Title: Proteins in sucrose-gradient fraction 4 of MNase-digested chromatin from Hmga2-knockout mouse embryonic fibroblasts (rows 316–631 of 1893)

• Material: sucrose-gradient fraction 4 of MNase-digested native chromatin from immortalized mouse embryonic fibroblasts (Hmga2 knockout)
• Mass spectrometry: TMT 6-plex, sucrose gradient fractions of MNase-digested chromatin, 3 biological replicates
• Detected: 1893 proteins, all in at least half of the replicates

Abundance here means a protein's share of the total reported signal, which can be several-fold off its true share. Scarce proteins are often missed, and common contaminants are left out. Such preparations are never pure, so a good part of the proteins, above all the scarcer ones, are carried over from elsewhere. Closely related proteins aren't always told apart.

316. Abi1 Abl interactor 1 [Q8CBW3] — 0.076%
317. Prim2 DNA primase large subunit [P33610] — 0.075%
318. P4ha2 Prolyl 4-hydroxylase subunit alpha-2 [Q60716] — 0.074%
319. Macf1 Microtubule-actin cross-linking factor 1, isoforms 1/2/3/4 [Q9QXZ0] — 0.073%
320. Micu1 Calcium uptake protein 1, mitochondrial [Q8VCX5] — 0.073%
321. Nudt21 Cleavage and polyadenylation specificity factor subunit 5 [Q9CQF3] — 0.073%
322. Set Protein SET [Q9EQU5] — 0.073%
323. Pnpt1 Polyribonucleotide nucleotidyltransferase 1, mitochondrial [Q8K1R3] — 0.072%
324. Dnm2 Dynamin-2 [P39054] — 0.072%
325. Dis3 Exosome complex exonuclease RRP44 [Q9CSH3] — 0.072%
326. Cops4 COP9 signalosome complex subunit 4 [O88544] — 0.071%
327. Rab1a small monomeric GTPase [Q5SW88] — 0.071%
328. Zc3h15 Zinc finger CCCH domain-containing protein 15 [Q3TIV5] — 0.071%
329. Ehd2 EH domain-containing protein 2 [Q8BH64] — 0.071%
330. Cul1 Cullin-1 [Q9WTX6] — 0.07%
331. Lrpprc Leucine-rich PPR motif-containing protein, mitochondrial [Q6PB66] — 0.07%
332. Vdac3 Non-selective voltage-gated ion channel VDAC3 [Q60931] — 0.07%
333. Matr3 Matrin-3 [Q8K310] — 0.07%
334. Tp53bp1 TP53-binding protein 1 [P70399] — 0.069%
335. G3bp2 Ras GTPase-activating protein-binding protein 2 [P97379] — 0.069%
336. Wdhd1 WD repeat and HMG-box DNA-binding protein 1 [P59328] — 0.069%
337. Hmgb3 High mobility group protein B3 [O54879] — 0.068%
338. Ddx3x/D1Pas1 ATP-dependent RNA helicase DDX3X [Q62167] — 0.068%
339. Rad21 Double-strand-break repair protein rad21 homolog [Q61550] — 0.068%
340. Slc3a2 Amino acid transporter heavy chain SLC3A2 [P10852] — 0.068%
341. Rack1 Small ribosomal subunit protein RACK1 [P68040] — 0.067%
342. Gtf2i General transcription factor II-I [Q9ESZ8] — 0.067%
343. Ddb1 DNA damage-binding protein 1 [Q3U1J4] — 0.067%
344. Dkc1 H/ACA ribonucleoprotein complex subunit DKC1 [Q9ESX5] — 0.067%
345. Arpc4 Actin-related protein 2/3 complex subunit 4 [P59999] — 0.067%
346. Ppig Peptidyl-prolyl cis-trans isomerase G [A2AR02] — 0.067%
347. Rnps1 RNA-binding protein with serine-rich domain 1 [Q99M28] — 0.066%
348. Hspd1 60 kDa heat shock protein, mitochondrial [P63038] — 0.066%
349. Rbbp4 Histone-binding protein RBBP4 [Q60972] — 0.066%
350. Wdr5 WD repeat-containing protein 5 [P61965] — 0.066%
351. Krr1 KRR1 small subunit processome component homolog [Q8BGA5] — 0.066%
352. Rplp2 Large ribosomal subunit protein P2 [P99027] — 0.066%
353. Fbl rRNA 2'-O-methyltransferase fibrillarin [P35550] — 0.065%
354. Arhgap10 Rho GTPase-activating protein 10 [Q6Y5D8] — 0.065%
355. H2ax Histone H2AX [P27661] — 0.064%
356. Prim1 DNA primase small subunit [P20664] — 0.064%
357. Manf Mesencephalic astrocyte-derived neurotrophic factor [Q9CXI5] — 0.064%
358. Cpsf7 Cleavage and polyadenylation specificity factor subunit 7 [Q8BTV2] — 0.064%
359. Eif2a Eukaryotic translation initiation factor 2A [Q8BJW6] — 0.063%
360. Rsu1 Ras suppressor protein 1 [Q01730] — 0.063%
361. Luc7l3 Luc7-like protein 3 [Q5SUF2] — 0.063%
362. Chaf1a Chromatin assembly factor 1 subunit A [Q9QWF0] — 0.063%
363. Rtn4 Reticulon-4 [Q99P72] — 0.063%
364. Dnajc8 DnaJ homolog subfamily C member 8 [Q6NZB0] — 0.062%
365. Srpk1 SRSF protein kinase 1 [O70551] — 0.062%
366. Ap2m1 AP-2 complex subunit mu [P84091] — 0.062%
367. Larp4 La-related protein 4 [Q8BWW4] — 0.062%
368. Taf15 TAF15 RNA polymerase II, TATA box binding protein (TBP)-associated factor [Q8BQ46] — 0.062%
369. Cyb5r3 NADH-cytochrome b5 reductase 3 [Q9DCN2] — 0.062%
370. Plod1 Procollagen-lysine,2-oxoglutarate 5-dioxygenase 1 [Q9R0E2] — 0.061%
371. Xrcc1 DNA repair protein XRCC1 [Q60596] — 0.061%
372. Rps4x Small ribosomal subunit protein eS4 [P62702] — 0.061%
373. Pdia3 Protein disulfide-isomerase A3 [P27773] — 0.061%
374. Cstf1 Cleavage stimulation factor subunit 1 [Q99LC2] — 0.06%
375. Rpl23 Large ribosomal subunit protein uL14 [P62830] — 0.06%
376. Ilk Scaffold protein ILK [O55222] — 0.06%
377. Eif1/Eif1b Eukaryotic translation initiation factor 1 [P48024] — 0.06%
378. Ybx3 Y-box-binding protein 3 [Q9JKB3] — 0.06%
379. Snrpd1 Small nuclear ribonucleoprotein Sm D1 [P62315] — 0.06%
380. Scyl1 N-terminal kinase-like protein [Q9EQC5] — 0.06%
381. Ccar2 Cell cycle and apoptosis regulator protein 2 [Q8VDP4] — 0.06%
382. Sec31a Protein transport protein Sec31A [Q3UPL0] — 0.059%
383. Rpl17 Large ribosomal subunit protein uL22 [Q9CPR4] — 0.059%
384. Ddx42 ATP-dependent RNA helicase DDX42 [Q810A7] — 0.059%
385. Csnk2a1 Casein kinase II subunit alpha [Q60737] — 0.059%
386. Tcof1 Treacle protein [O08784] — 0.059%
387. Igf2r Cation-independent mannose-6-phosphate receptor [Q07113] — 0.059%
388. Mcm7 DNA replication licensing factor MCM7 [Q61881] — 0.058%
389. Pspc1 Paraspeckle component 1 [Q8R326] — 0.058%
390. Bub3 Mitotic checkpoint protein BUB3 [Q9WVA3] — 0.058%
391. Thyn1 Thymocyte nuclear protein 1 [Q91YJ3] — 0.058%
392. Hmgn1 Non-histone chromosomal protein HMG-14 [P18608] — 0.057%
393. Snrpd3 Small nuclear ribonucleoprotein Sm D3 [P62320] — 0.057%
394. Yars1 Tyrosine--tRNA ligase, cytoplasmic [Q91WQ3] — 0.057%
395. Khsrp Far upstream element-binding protein 2 [Q3U0V1] — 0.057%
396. Uhrf2 E3 ubiquitin-protein ligase UHRF2 [Q7TMI3] — 0.056%
397. H3-3a/H3-5 Histone H3.3 [P84244] — 0.056%
398. Pkm Pyruvate kinase PKM [P52480] — 0.056%
399. Fbln2 Fibulin-2 [P37889] — 0.056%
400. Dnaja2 DnaJ homolog subfamily A member 2 [Q9QYJ0] — 0.056%
401. Chaf1b Chromatin assembly factor 1 subunit B [Q9D0N7] — 0.056%
402. Ncbp1 Nuclear cap-binding protein subunit 1 [Q3UYV9] — 0.056%
403. Mfge8 Lactadherin [P21956] — 0.055%
404. Gnai2 Guanine nucleotide-binding protein G(i) subunit alpha-2 [P08752] — 0.055%
405. Rab7a Ras-related protein Rab-7a [P51150] — 0.054%
406. Snrpc U1 small nuclear ribonucleoprotein C [Q62241] — 0.054%
407. Cep170 Centrosomal protein of 170 kDa [Q6A065] — 0.054%
408. Eif4a1/Eif4a2 Eukaryotic initiation factor 4A-I [P60843] — 0.054%
409. Rpl7a Large ribosomal subunit protein eL8 [P12970] — 0.054%
410. Elavl1 ELAV-like protein 1 [P70372] — 0.054%
411. Adnp Activity-dependent neuroprotector homeobox protein [Q9Z103] — 0.054%
412. Atxn2l Ataxin-2-like protein [Q7TQH0] — 0.054%
413. Cops2 COP9 signalosome complex subunit 2 [P61202] — 0.053%
414. Myl6 Myosin light polypeptide 6 [Q60605] — 0.053%
415. Pabpc4 Polyadenylate-binding protein [A3KFU5] — 0.053%
416. Rps18 Small ribosomal subunit protein uS13 [P62270] — 0.053%
417. Srsf7 Serine/arginine-rich splicing factor 7 [Q8BL97] — 0.053%
418. Metap1 Methionine aminopeptidase 1 [Q8BP48] — 0.053%
419. Ctcf Transcriptional repressor CTCF [Q61164] — 0.053%
420. Ifi211/Ifi205a Interferon-activable protein 211 [P0DOV1] — 0.052%
421. H1-4 Histone H1.4 [P43274] — 0.052%
422. Wiz Widely-interspaced zinc finger motifs [F6ZBR8] — 0.052%
423. Cacybp Calcyclin-binding protein [Q9CXW3] — 0.052%
424. Upf1 Regulator of nonsense transcripts 1 [Q9EPU0] — 0.052%
425. Srbd1 S1 RNA-binding domain-containing protein 1 [Q497V5] — 0.052%
426. Lgals1 Galectin-1 [P16045] — 0.052%
427. Mphosph8 M-phase phosphoprotein 8 [Q3TYA6] — 0.052%
428. Rps25 Small ribosomal subunit protein eS25 [P62852] — 0.052%
429. Slc25a4 ADP/ATP translocase 1 [P48962] — 0.052%
430. Csde1 Cold shock domain-containing protein E1 [Q91W50] — 0.052%
431. Pcbp2 Poly(rC)-binding protein 2 [Q61990] — 0.051%
432. Erh Enhancer of rudimentary homolog [P84089] — 0.051%
433. Cycs Cytochrome c, somatic [P62897] — 0.051%
434. Hnrnph3 Heterogeneous nuclear ribonucleoprotein H3 [D3Z3N4] — 0.051%
435. Rps14 Small ribosomal subunit protein uS11 [P62264] — 0.051%
436. Hdgfl3 Hepatoma-derived growth factor-related protein 3 [Q9JMG7] — 0.05%
437. Celf1 CUGBP Elav-like family member 1 [P28659] — 0.05%
438. Cul4b Cullin-4B [A2A432] — 0.049%
439. Cdk1 Cyclin-dependent kinase 1 [P11440] — 0.049%
440. Tcea1 Transcription elongation factor A protein 1 [P10711] — 0.049%
441. Smc6 Structural maintenance of chromosomes protein 6 [Q924W5] — 0.049%
442. Snu13 NHP2-like protein 1 [Q9D0T1] — 0.049%
443. Dnah11 Dynein axonemal heavy chain 11 [Q9QZH1] — 0.049%
444. Rab11b Ras-related protein Rab-11B [P46638] — 0.049%
445. Specc1l Cytospin-A [Q2KN98] — 0.048%
446. Rps9 Small ribosomal subunit protein uS4 [Q6ZWN5] — 0.048%
447. Vapa Vesicle-associated membrane protein-associated protein A [Q9WV55] — 0.048%
448. Ewsr1 RNA-binding protein EWS [Q61545] — 0.048%
449. Lamp1 Lysosome-associated membrane glycoprotein 1 [P11438] — 0.048%
450. Phb1 Prohibitin 1 [P67778] — 0.048%
451. Pcbp1 Poly(rC)-binding protein 1 [P60335] — 0.048%
452. Atrx Transcriptional regulator ATRX [Q61687] — 0.048%
453. Ppia Peptidyl-prolyl cis-trans isomerase A [P17742] — 0.048%
454. Nup50 Nuclear pore complex protein Nup50 [Q9JIH2] — 0.047%
455. Hsd17b10 3-hydroxyacyl-CoA dehydrogenase type-2 [O08756] — 0.047%
456. Actn4 Alpha-actinin-4 [P57780] — 0.047%
457. Cav1 Caveolin-1 [P49817] — 0.047%
458. Ppp1r12a Protein phosphatase 1 regulatory subunit 12A [Q9DBR7] — 0.047%
459. Rpl31 Large ribosomal subunit protein eL31 [P62900] — 0.047%
460. Prrc2c Protein PRRC2C [Q3TLH4] — 0.046%
461. Myl12b Myosin regulatory light chain 12B [Q3THE2] — 0.046%
462. Supt6h Transcription elongation factor SPT6 [Q62383] — 0.046%
463. Fxr1 RNA-binding protein FXR1 [Q61584] — 0.046%
464. Csnk2b Casein kinase II subunit beta [P67871] — 0.046%
465. Srsf1 Serine/arginine-rich splicing factor 1 [Q6PDM2] — 0.045%
466. Txlna Alpha-taxilin [Q6PAM1] — 0.045%
467. Rcor1 REST corepressor 1 [Q8CFE3] — 0.045%
468. Rps17 Small ribosomal subunit protein eS17 [P63276] — 0.045%
469. U2af1 Splicing factor U2AF 35 kDa subunit [Q9D883] — 0.045%
470. Sf1 Splicing factor 1 [Q64213] — 0.044%
471. Rpsa Small ribosomal subunit protein uS2 [P14206] — 0.044%
472. Parp2 Poly [ADP-ribose] polymerase 2 [O88554] — 0.044%
473. Hsp90b1 Endoplasmin [P08113] — 0.044%
474. Msh2 DNA mismatch repair protein Msh2 [P43247] — 0.044%
475. Rnf20 E3 ubiquitin-protein ligase BRE1A [Q5DTM8] — 0.044%
476. Skp1 S-phase kinase-associated protein 1 [Q9WTX5] — 0.044%
477. Ik Protein Red [Q9Z1M8] — 0.044%
478. Wdr82 WD repeat-containing protein 82 [Q8BFQ4] — 0.044%
479. Lman1 Protein ERGIC-53 [Q9D0F3] — 0.043%
480. Cd2ap CD2-associated protein [Q9JLQ0] — 0.043%
481. Rps6 Small ribosomal subunit protein eS6 [P62754] — 0.043%
482. Capza1 F-actin-capping protein subunit alpha-1 [P47753] — 0.043%
483. Tra2a Transformer-2 protein homolog alpha [Q6PFR5] — 0.043%
484. Micu2 Calcium uptake protein 2, mitochondrial [Q8CD10] — 0.043%
485. Rpl30 Large ribosomal subunit protein eL30 [P62889] — 0.043%
486. Rps10 Small ribosomal subunit protein eS10 [P63325] — 0.042%
487. Cfl1 Cofilin-1 [P18760] — 0.042%
488. Rps15 Small ribosomal subunit protein uS19 [P62843] — 0.042%
489. Bcas2 Pre-mRNA-splicing factor SPF27 [Q9D287] — 0.042%
490. Nup153 Nuclear pore complex protein Nup153 [E9Q3G8] — 0.042%
491. Tbl1x F-box-like/WD repeat-containing protein TBL1X [Q9QXE7] — 0.042%
492. Tjp1 Tight junction protein 1 [P39447] — 0.041%
493. Tead1 Transcriptional enhancer factor TEF-1 [P30051] — 0.041%
494. Pak1ip1 p21-activated protein kinase-interacting protein 1 [Q9DCE5] — 0.041%
495. Nap1l1 Nucleosome assembly protein 1-like 1 [P28656] — 0.041%
496. Strbp Spermatid perinuclear RNA-binding protein [Q91WM1] — 0.041%
497. P3h1 Prolyl 3-hydroxylase 1 [Q3V1T4] — 0.041%
498. Acadvl Very long-chain specific acyl-CoA dehydrogenase, mitochondrial [P50544] — 0.041%
499. Srsf3 Serine/arginine-rich splicing factor 3 [P84104] — 0.04%
500. Grb10 Growth factor receptor-bound protein 10 [Q60760] — 0.04%
501. Hdac1 Histone deacetylase 1 [O09106] — 0.04%
502. Rpl35 Large ribosomal subunit protein uL29 [Q6ZWV7] — 0.04%
503. Plrg1 Pleiotropic regulator 1 [Q922V4] — 0.04%
504. Prdx1 Peroxiredoxin-1 [P35700] — 0.04%
505. Fubp1 Far upstream element-binding protein 1 [Q91WJ8] — 0.04%
506. Lims1 LIM and senescent cell antigen-like-containing domain protein 1 [Q99JW4] — 0.04%
507. Son Protein SON [Q9QX47] — 0.04%
508. Nup133 Nuclear pore complex protein Nup133 [Q8R0G9] — 0.04%
509. Gnb2 Guanine nucleotide-binding protein G(I)/G(S)/G(T) subunit beta-2 [P62880] — 0.04%
510. Rps20 Small ribosomal subunit protein uS10 [P60867] — 0.04%
511. Hmgb1 High mobility group protein B1 [P63158] — 0.04%
512. Magoh/Magohb Protein mago nashi homolog [P61327] — 0.039%
513. Polb DNA polymerase beta [Q8K409] — 0.039%
514. Lbr Delta(14)-sterol reductase LBR [Q3U9G9] — 0.039%
515. Bod1l Biorientation of chromosomes in cell division protein 1-like 1 [E9Q6J5] — 0.039%
516. Srsf6 Serine/arginine-rich splicing factor 6 [Q3TWW8] — 0.039%
517. Pcolce Procollagen C-endopeptidase enhancer 1 [Q61398] — 0.039%
518. Pes1 Pescadillo homolog [Q9EQ61] — 0.039%
519. Srrm1 Serine/arginine repetitive matrix protein 1 [Q52KI8] — 0.039%
520. Lamp2 Lysosome-associated membrane glycoprotein 2 [P17047] — 0.038%
521. Nufip2 FMR1-interacting protein NUFIP2 [Q5F2E7] — 0.038%
522. Nmt1 Glycylpeptide N-tetradecanoyltransferase 1 [O70310] — 0.038%
523. Myh10 Myosin-10 [Q61879] — 0.038%
524. Rps28 Small ribosomal subunit protein eS28 [P62858] — 0.038%
525. Ckap4 Cytoskeleton-associated protein 4 [Q8BMK4] — 0.038%
526. Dek Protein DEK [Q7TNV0] — 0.038%
527. Eif4b Eukaryotic translation initiation factor 4B [Q8BGD9] — 0.037%
528. Dnmt3a DNA (cytosine-5)-methyltransferase 3A [O88508] — 0.037%
529. Sart3 Spliceosome associated factor 3, U4/U6 recycling protein [Q9JLI8] — 0.037%
530. Cd63 CD63 antigen [P41731] — 0.037%
531. Hnrnpll Heterogeneous nuclear ribonucleoprotein L-like [Q921F4] — 0.037%
532. Rpl38 Large ribosomal subunit protein eL38 [Q9JJI8] — 0.037%
533. Wdr76 WD repeat-containing protein 76 [A6PWY4] — 0.037%
534. Esyt1 Extended synaptotagmin-1 [Q3U7R1] — 0.037%
535. Larp1 La-related protein 1 [Q6ZQ58] — 0.037%
536. Ccdc124 Coiled-coil domain-containing protein 124 [Q9D8X2] — 0.037%
537. Tagln2 Transgelin-2 [Q9WVA4] — 0.037%
538. Grwd1 Glutamate-rich WD repeat-containing protein 1 [Q810D6] — 0.036%
539. Metap2 Methionine aminopeptidase 2 [O08663] — 0.036%
540. Pola2 DNA polymerase alpha subunit B [P33611] — 0.036%
541. Rbpj Recombining binding protein suppressor of hairless [P31266] — 0.036%
542. Bcap31 B-cell receptor-associated protein 31 [Q61335] — 0.036%
543. Prpf38b Pre-mRNA-splicing factor 38B [Q80SY5] — 0.036%
544. Atp1b3 Sodium/potassium-transporting ATPase subunit beta-3 [P97370] — 0.036%
545. Rpl26 Large ribosomal subunit protein uL24 [P61255] — 0.036%
546. Ybx1 Y-box-binding protein 1 [P62960] — 0.036%
547. Trmt1l tRNA (guanine(27)-N(2))-dimethyltransferase [A2RSY6] — 0.036%
548. Coro1c Coronin-1C [Q9WUM4] — 0.036%
549. Dnajc2 DnaJ homolog subfamily C member 2 [P54103] — 0.036%
550. Rangap1 Ran GTPase-activating protein 1 [P46061] — 0.036%
551. Clasp1 CLIP-associating protein 1 [E9Q6L0] — 0.036%
552. Rpl9 Large ribosomal subunit protein uL6 [P51410] — 0.035%
553. Snw1 SNW domain-containing protein 1 [Q9CSN1] — 0.035%
554. Arpc5l Actin-related protein 2/3 complex subunit 5-like protein [Q9D898] — 0.035%
555. Rbm3 RNA-binding protein 3 [O89086] — 0.035%
556. Rpl6 Large ribosomal subunit protein eL6 [P47911] — 0.035%
557. Fip1l1 Pre-mRNA 3'-end-processing factor FIP1 [Q9D824] — 0.035%
558. Rpl4 Large ribosomal subunit protein uL4 [Q9D8E6] — 0.035%
559. Epb41l2 Band 4.1-like protein 2 [O70318] — 0.035%
560. Rab6a/Rab6b Ras-related protein Rab-6A [P35279] — 0.035%
561. Pdia6 Protein disulfide-isomerase A6 [Q922R8] — 0.034%
562. Rai14 Ankycorbin [Q9EP71] — 0.034%
563. Ddx39b Spliceosome RNA helicase Ddx39b [Q9Z1N5] — 0.034%
564. Dgcr8 Microprocessor complex subunit DGCR8 [Q9EQM6] — 0.034%
565. Pabpn1 Polyadenylate-binding protein 2 [Q8CCS6] — 0.034%
566. Rap1b Ras-related protein Rap-1b [Q99JI6] — 0.034%
567. Kpna3 Importin subunit alpha-4 [O35344] — 0.034%
568. Kri1 Protein KRI1 homolog [Q8VDQ9] — 0.034%
569. Haus3 HAUS augmin-like complex subunit 3 [Q8QZX2] — 0.034%
570. env Envelope polyprotein [A0A345IT93] — 0.034%
571. Rps16 Small ribosomal subunit protein uS9 [P14131] — 0.034%
572. Rps12 Small ribosomal subunit protein eS12 [P63323] — 0.034%
573. Atp6v0d1 V-type proton ATPase subunit d 1 [P51863] — 0.034%
574. Atxn2 Ataxin-2 [O70305] — 0.034%
575. Taok1 Serine/threonine-protein kinase TAO1 [Q5F2E8] — 0.034%
576. Ogdh 2-oxoglutarate dehydrogenase complex component E1 [Q60597] — 0.033%
577. Hnrnpf Heterogeneous nuclear ribonucleoprotein F [Q9Z2X1] — 0.033%
578. Hmgn2 Non-histone chromosomal protein HMG-17 [P09602] — 0.033%
579. Rbm8a RNA-binding protein 8A [Q9CWZ3] — 0.033%
580. Cd44 CD44 antigen [P15379] — 0.033%
581. Eif4e Eukaryotic translation initiation factor 4E [P63073] — 0.033%
582. Hspg2 Basement membrane-specific heparan sulfate proteoglycan core protein [Q05793] — 0.033%
583. Ehd1 EH domain-containing protein 1 [Q9WVK4] — 0.033%
584. Bin1 Myc box-dependent-interacting protein 1 [O08539] — 0.033%
585. Basp1 Brain acid soluble protein 1 [Q91XV3] — 0.032%
586. Ncbp2 Nuclear cap-binding protein subunit 2 [Q9CQ49] — 0.032%
587. Sap18 Histone deacetylase complex subunit SAP18 [O55128] — 0.032%
588. Tox4 TOX high mobility group box family member 4 [Q8BU11] — 0.032%
589. Sh3kbp1 SH3 domain-containing kinase-binding protein 1 [Q8R550] — 0.032%
590. Atp6v1a V-type proton ATPase catalytic subunit A [P50516] — 0.032%
591. Timm13 Mitochondrial import inner membrane translocase subunit Tim13 [P62075] — 0.032%
592. Mapre1 Microtubule-associated protein RP/EB family member 1 [Q61166] — 0.032%
593. Tm9sf3 Transmembrane 9 superfamily member 3 [Q9ET30] — 0.032%
594. Nop2 28S rRNA (cytosine-C(5))-methyltransferase [Q922K7] — 0.032%
595. Ppp2r1a Serine/threonine-protein phosphatase 2A 65 kDa regulatory subunit A alpha isoform [Q76MZ3] — 0.032%
596. Fubp3 Far upstream element (FUSE) binding protein 3 [A2AJ72] — 0.032%
597. Csnk2a2 Casein kinase II subunit alpha' [O54833] — 0.032%
598. Erc1 ELKS/Rab6-interacting/CAST family member 1 [Q99MI1] — 0.032%
599. Lrrc59 Leucine-rich repeat-containing protein 59 [Q922Q8] — 0.032%
600. Nes Nestin [Q6P5H2] — 0.032%
601. Hsp90aa1 Heat shock protein HSP 90-alpha [P07901] — 0.032%
602. Abce1 ATP-binding cassette sub-family E member 1 [P61222] — 0.031%
603. Dnaja1 DnaJ homolog subfamily A member 1 [P63037] — 0.031%
604. Edf1 Endothelial differentiation-related factor 1 [Q9JMG1] — 0.031%
605. Pcna Proliferating cell nuclear antigen [P17918] — 0.031%
606. Csrp1 Cysteine and glycine-rich protein 1 [P97315] — 0.031%
607. Triobp TRIO and F-actin-binding protein [Q99KW3] — 0.031%
608. Tmed2 Transmembrane emp24 domain-containing protein 2 [Q9R0Q3] — 0.031%
609. Topbp1 DNA topoisomerase 2-binding protein 1 [Q6ZQF0] — 0.031%
610. Rpl10/Rpl10l Large ribosomal subunit protein uL16 [Q6ZWV3] — 0.031%
611. Farp1 FERM, ARHGEF and pleckstrin domain-containing protein 1 [F8VPU2] — 0.031%
612. Tmed10 Transmembrane emp24 domain-containing protein 10 [Q9D1D4] — 0.031%
613. Ranbp2 E3 SUMO-protein ligase RanBP2 [Q9ERU9] — 0.031%
614. Bsg Basigin [P18572] — 0.031%
615. Idh2 Isocitrate dehydrogenase [NADP], mitochondrial [P54071] — 0.031%
616. Spin1 Spindlin-1 [Q61142] — 0.031%
617. Rpn1 Dolichyl-diphosphooligosaccharide--protein glycosyltransferase subunit 1 [Q91YQ5] — 0.03%
618. Ddx1 ATP-dependent RNA helicase DDX1 [Q91VR5] — 0.03%
619. Phf3 PHD finger protein 3 [B2RQG2] — 0.03%
620. Snrpf Small nuclear ribonucleoprotein F [P62307] — 0.03%
621. Eif3a Eukaryotic translation initiation factor 3 subunit A [P23116] — 0.03%
622. Nsd2 Histone-lysine N-methyltransferase NSD2 [Q8BVE8] — 0.03%
623. Sec22b Vesicle-trafficking protein SEC22b [O08547] — 0.03%
624. Septin10 Septin-10 [Q8C650] — 0.03%
625. Dido1 Death-inducer obliterator 1 [Q8C9B9] — 0.03%
626. S100a10 Protein S100-A10 [P08207] — 0.03%
627. Cdk2 Cyclin-dependent kinase 2 [P97377] — 0.03%
628. Ufd1 Ubiquitin recognition factor in ER-associated degradation protein 1 [P70362] — 0.03%
629. Ppwd1 Peptidylprolyl isomerase domain and WD repeat-containing protein 1 [Q8CEC6] — 0.03%
630. Snrpg Small nuclear ribonucleoprotein G [P62309] — 0.03%
631. Kif20b Kinesin-like protein KIF20B [Q80WE4] — 0.029%